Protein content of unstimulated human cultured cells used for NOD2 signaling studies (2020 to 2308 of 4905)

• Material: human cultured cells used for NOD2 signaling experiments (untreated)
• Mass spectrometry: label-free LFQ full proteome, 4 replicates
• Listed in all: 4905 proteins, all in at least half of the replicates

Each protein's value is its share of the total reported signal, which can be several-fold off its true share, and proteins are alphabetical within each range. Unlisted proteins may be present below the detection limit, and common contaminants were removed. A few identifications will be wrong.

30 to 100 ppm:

| gene name | protein id |
| --- | --- |
| ABHD10 | Q9NUJ1 |
| ABHD16A | O95870 |
| ABI1 | Q8IZP0 |
| ABR | Q12979 |
| ABRAXAS2 | Q15018 |
| ACOX3 | O15254 |
| ACSS2 | Q9NR19 |
| ADGRE5 | P48960 |
| AKAP8 | O43823 |
| AKAP9 | Q99996 |
| ALAD | P13716 |
| ANO6 | Q4KMQ2 |
| ARF6 | P62330 |
| ARHGAP15 | Q53QZ3 |
| ARID2 | Q68CP9 |
| ARMC6 | Q6NXE6 |
| ASCC3 | Q8N3C0 |
| ATP5MK | Q96IX5 |
| ATP6V1D | Q9Y5K8 |
| BAG3 | O95817 |
| BCAT2 | O15382 |
| BCL2L13 | Q9BXK5 |
| BOD1L1 | Q8NFC6 |
| BRCC3 | P46736 |
| BRD3 | Q15059 |
| BRI3BP | Q8WY22 |
| BUD31 | P41223 |
| CAMK1 | Q14012 |
| CC2D1B | Q5T0F9 |
| CCDC22 | O60826 |
| CCNK | O75909 |
| CD33 | P20138 |
| CD68 | P34810 |
| CD81 | P60033 |
| CDK2 | P24941 |
| CDK5RAP3 | Q96JB5 |
| CDKN2C | P42773 |
| CENPV | Q7Z7K6 |
| CHMP5 | Q9NZZ3 |
| CIAO2B | Q9Y3D0 |
| CISD2 | Q8N5K1 |
| CKS1B | P61024 |
| CLEC11A | Q9Y240 |
| CLNS1A | P54105 |
| CLPX | O76031 |
| CMSS1 | Q9BQ75 |
| COPS8 | Q99627 |
| COX6A1 | P12074 |
| CREB1/CREM | P16220 |
| CRYZ | Q08257 |
| CSNK1A1 | P48729 |
| CSTF2 | P33240 |
| CTR9 | Q6PD62 |
| CUL4B | Q13620 |
| CWC15 | Q9P013 |
| CYP51A1 | Q16850 |
| DCAF7 | P61962 |
| DDI2 | Q5TDH0 |
| DDX3Y | O15523 |
| DDX50 | Q9BQ39 |
| DDX56 | Q9NY93 |
| DGKZ | Q13574 |
| DHX38 | Q92620 |
| DIABLO | Q9NR28 |
| DIDO1 | Q9BTC0 |
| DNAAF10 | Q96MX6 |
| DNAJC2 | Q99543 |
| DNAJC5 | Q9H3Z4 |
| DOCK10 | Q96BY6 |
| DPY30 | Q9C005 |
| DR1 | Q01658 |
| DUSP23 | Q9BVJ7 |
| DYNC2H1 | Q8NCM8 |
| DYNLRB1 | Q9NP97 |
| EEFSEC | P57772 |
| EIF2AK2 | P19525 |
| EIF4EBP1 | Q13541 |
| EML4 | Q9HC35 |
| ERCC2 | P18074 |
| EXOSC6 | Q5RKV6 |
| EXOSC9 | Q06265 |
| FAM114A2 | Q9NRY5 |
| FGD3 | Q5JSP0 |
| FHOD1 | Q9Y613 |
| FLI1 | Q01543 |
| FLYWCH2 | Q96CP2 |
| FNBP1 | Q96RU3 |
| FRG1 | Q14331 |
| FRYL | O94915 |
| FTL | P02792 |
| GABPA | Q06546 |
| GAMT | Q14353 |
| GEMIN4 | P57678 |
| GGA1 | Q9UJY5 |
| GID8 | Q9NWU2 |
| GLB1 | P16278 |
| GLMN | Q92990 |
| GMIP | Q9P107 |
| GMPPA | Q96IJ6 |
| GNAQ | P50148 |
| GNAS | P63092 |
| GORASP2 | Q9H8Y8 |
| GTF3C1 | Q12789 |
| H1-2 | P16403 |
| HDHD2 | Q9H0R4 |
| HMGCL | P35914 |
| HNRNPLL | Q8WVV9 |
| HTT | P42858 |
| IGBP1 | P78318 |
| IKZF1 | Q13422 |
| ILVBL | A1L0T0 |
| IQGAP3 | Q86VI3 |
| ITPA | Q9BY32 |
| KPNA6 | O60684 |
| KRR1 | Q13601 |
| LAIR1 | Q6GTX8 |
| LAMTOR1 | Q6IAA8 |
| LEMD2 | Q8NC56 |
| LIG3 | P49916 |
| LIMA1 | Q9UHB6 |
| LRRC8C | Q8TDW0 |
| LSM2 | Q9Y333 |
| LUZP1 | Q86V48 |
| LYST | Q99698 |
| LZIC | Q8WZA0 |
| MAD2L1 | Q13257 |
| MAP1S | Q66K74 |
| MAP2K1 | Q02750 |
| MAPKAPK3 | Q16644 |
| MCEMP1 | Q8IX19 |
| MESD | Q14696 |
| MORF4L1 | Q9UBU8 |
| MRI1 | Q9BV20 |
| MRPL13 | Q9BYD1 |
| MRPL19 | P49406 |
| MRPL44 | Q9H9J2 |
| MRPL45 | Q9BRJ2 |
| MRPS23 | Q9Y3D9 |
| MRPS27 | Q92552 |
| MRPS30 | Q9NP92 |
| MRPS7 | Q9Y2R9 |
| MTA1 | Q13330 |
| MTHFD1L | Q6UB35 |
| MYG1 | Q9HB07 |
| MYOF | Q9NZM1 |
| NCOR1 | O75376 |
| NDUFA6 | P56556 |
| NDUFA9 | Q16795 |
| NDUFAB1 | O14561 |
| NDUFB11 | Q9NX14 |
| NDUFB9 | Q9Y6M9 |
| NDUFS5 | O43920 |
| NDUFV2 | P19404 |
| NECAP2 | Q9NVZ3 |
| NELFA | Q9H3P2 |
| NELFCD | Q8IXH7 |
| NFKB1 | P19838 |
| NHP2 | Q9NX24 |
| NIPSNAP3A | Q9UFN0 |
| NLN | Q9BYT8 |
| NOC2L | Q9Y3T9 |
| NPTN | Q9Y639 |
| NT5DC1 | Q5TFE4 |
| NUDT1 | P36639 |
| NUDT16L1 | Q9BRJ7 |
| NUP37 | Q8NFH4 |
| NUP58 | Q9BVL2 |
| NUSAP1 | Q9BXS6 |
| OSGEP | Q9NPF4 |
| OTULIN | Q96BN8 |
| OVCA2 | Q8WZ82 |
| PAFAH1B3 | Q15102 |
| PATL1 | Q86TB9 |
| PBDC1 | Q9BVG4 |
| PBK | Q96KB5 |
| PBRM1 | Q86U86 |
| PCYT2 | Q99447 |
| PDCD10 | Q9BUL8 |
| PDCL3 | Q9H2J4 |
| PDHX | O00330 |
| PDLIM2 | Q96JY6 |
| PEX11B | O96011 |
| PLCB2 | Q00722 |
| PLS3 | P13797 |
| PNPO | Q9NVS9 |
| POFUT1 | Q9H488 |
| POGZ | Q7Z3K3 |
| POLA1 | P09884 |
| POLR1A | O95602 |
| PPFIA1 | Q13136 |
| PPIG | Q13427 |
| PPP1CA | P62136 |
| PPP1R10 | Q96QC0 |
| PPP1R12A | O14974 |
| PPP4C | P60510 |
| PPP4R2 | Q9NY27 |
| PRIM2 | P49643 |
| PSMB5 | P28074 |
| PTCD1 | O75127 |
| PTDSS1 | P48651 |
| PTER | Q96BW5 |
| PUM1 | Q14671 |
| PURA | Q00577 |
| PWP2 | Q15269 |
| RAB8B | Q92930 |
| RANBP3 | Q9H6Z4 |
| RBM12B | Q8IXT5 |
| RBM6 | P78332 |
| RECQL | P46063 |
| RHEB | Q15382 |
| RHOT2 | Q8IXI1 |
| RNASE2 | P10153 |
| ROCK2 | O75116 |
| RPF2 | Q9H7B2 |
| RPL7L1 | Q6DKI1 |
| RPS27L | Q71UM5 |
| RRM2 | P31350 |
| RTCA | O00442 |
| RTF1 | Q92541 |
| SCCPDH | Q8NBX0 |
| SCO1 | O75880 |
| SDF4 | Q9BRK5 |
| SEPHS1 | P49903 |
| SEPTIN6 | Q14141 |
| SERPINB10 | P48595 |
| SHC1 | P29353 |
| SIPA1 | Q96FS4 |
| SKIC2 | Q15477 |
| SKIC3 | Q6PGP7 |
| SNX12 | Q9UMY4 |
| SPCS2 | Q15005 |
| SPCS3 | P61009 |
| SPECC1 | Q5M775 |
| SPR | P35270 |
| STAU1 | O95793 |
| STX7 | O15400 |
| SYNE3 | Q6ZMZ3 |
| TACC1 | O75410 |
| TACC3 | Q9Y6A5 |
| TAF15 | Q92804 |
| TAP2 | Q03519 |
| TBC1D5 | Q92609 |
| TES | Q9UGI8 |
| TEX10 | Q9NXF1 |
| THOC1 | Q96FV9 |
| THOC5 | Q13769 |
| THUMPD1 | Q9NXG2 |
| TIMM50 | Q3ZCQ8 |
| TIMM9 | Q9Y5J7 |
| TIMMDC1 | Q9NPL8 |
| TM9SF3 | Q9HD45 |
| TNKS1BP1 | Q9C0C2 |
| TOE1 | Q96GM8 |
| TOMM22 | Q9NS69 |
| TOR1AIP2 | Q8NFQ8 |
| TPMT | P51580 |
| TRAPPC8 | Q9Y2L5 |
| TRIM21 | P19474 |
| TRIR | Q9BQ61 |
| TRMT2A | Q8IZ69 |
| UBA5 | Q9GZZ9 |
| UBE2O | Q9C0C9 |
| UBE2V2 | Q15819 |
| UBE3A | Q05086 |
| UBE4A | Q14139 |
| UBR5 | O95071 |
| UFM1 | P61960 |
| UGDH | O60701 |
| USP24 | Q9UPU5 |
| USP48 | Q86UV5 |
| UTP14A | Q9BVJ6 |
| UTP15 | Q8TED0 |
| VAMP7 | P51809 |
| VLDLR | P98155 |
| VPS25 | Q9BRG1 |
| VPS33B | Q9H267 |
| VPS36 | Q86VN1 |
| VPS4A | Q9UN37 |
| WAC | Q9BTA9 |
| WAPL | Q7Z5K2 |
| WDR75 | Q8IWA0 |
| WDR91 | A4D1P6 |
| XRCC1 | P18887 |
| ZC3H18 | Q86VM9 |
| ZC3H4 | Q9UPT8 |
| ZEB2 | O60315 |
| ZNF326 | Q5BKZ1 |
| ZNF598 | Q86UK7 |
| ZW10 | O43264 |